**PPP2R4 Serine/threonine-protein phosphatase 2A activator, Homo sapiens**

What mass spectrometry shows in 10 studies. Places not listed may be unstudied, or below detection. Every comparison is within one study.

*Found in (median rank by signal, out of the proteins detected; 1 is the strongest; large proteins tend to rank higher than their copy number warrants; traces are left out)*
dorsolateral prefrontal cortex [#380 of 2800 (1 study)]
retina [#440 of 2100 (1 study)]
naive T cells [#990 of 5400 (1 study)]
memory T cells [#1200 of 5500 (1 study)]
MOLT-4 cells [#1500 of 6100 (1 study)]
NCI-H1568 cells [#2200 of 7200 (1 study)]
Hs 578T cells [#2300 of 5800 (1 study)]
TIG-3 cells [#3100 of 6700 (1 study)]
giant cell tumor of bone cells [#3800 of 7000 (1 study)]
osteosarcoma cells [#3800 of 7100 (1 study)]
osteoblasts [#4000 of 7100 (1 study)]
proximal tubular epithelial cells [#3800 of 6400 (1 study)]
bone marrow mesenchymal stem cells [#4000 of 7100 (1 study)]
MCF7 cells [#5700 of 8600 (1 study)]

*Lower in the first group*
co-culture with MDA-MB-231 cells (24 h, Transwell) vs culture alone [human MCF7 breast cancer cells]: 1.4-fold (n=3)